**GDSL esterase/lipase At5g55050 (At5g55050) in Arabidopsis thaliana**

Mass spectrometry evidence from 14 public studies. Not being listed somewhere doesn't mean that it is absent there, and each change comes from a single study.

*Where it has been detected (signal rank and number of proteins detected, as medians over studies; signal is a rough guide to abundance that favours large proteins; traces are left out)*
seedling — no. 2100 of 5000 (3 studies, 1900 to 2700)
whole plant — no. 3500 of 10000 (1 study)
root — no. 3600 of 7600 (3 studies, 2400 to 3700)
leaf — no. 2800 of 4300 (1 study)
seed — no. 3900 of 7800 (1 study)

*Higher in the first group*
phosphate vs phosphate-starved — Arabidopsis thaliana suspension cell cultures — 1.9-fold (n=4)
phosphite vs phosphate-starved — Arabidopsis thaliana suspension cell cultures — 2.8-fold (n=4)
pNHP1 line vs wild type — leaves of 28-day-old Arabidopsis thaliana plants — 6.5-fold (n=3)
pNHP2 line vs wild type — leaves of 28-day-old Arabidopsis thaliana plants — 8-fold (n=3)
Albugo candida Nc2 infection (10 days) vs uninfected — apoplastic fluid from leaves of Arabidopsis thaliana — 8.5-fold (n=3)
cold acclimation vs non-acclimated — apoplastic cell wall-associated proteins extracted with CaCl2 from rosettes of Arabidopsis thaliana accession N14 — 3-fold (n=4)
light-grown vs dark-grown — Arabidopsis thaliana cell suspension cultures — quantified only in light (n=4)

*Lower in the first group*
24 h white light vs 0 h (etiolated) — whole seedlings of Arabidopsis thaliana Col-0 grown 3 days in the dark — 1.9-fold (n=3)
48 h white light vs 0 h (etiolated) — whole seedlings of Arabidopsis thaliana Col-0 grown 3 days in the dark — 2.7-fold (n=3)
72 h white light vs 0 h (etiolated) — whole seedlings of Arabidopsis thaliana Col-0 grown 3 days in the dark — 3.3-fold (n=3)
96 h white light vs 0 h (etiolated) — whole seedlings of Arabidopsis thaliana Col-0 grown 3 days in the dark — 4.1-fold (n=3)